**SM 43:1;2O**

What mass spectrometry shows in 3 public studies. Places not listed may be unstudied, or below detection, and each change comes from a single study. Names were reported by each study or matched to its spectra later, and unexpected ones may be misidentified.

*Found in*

liver (Mus musculus) | 1 study
heart (Mus musculus) | 1 study
lung (Mus musculus) | 1 study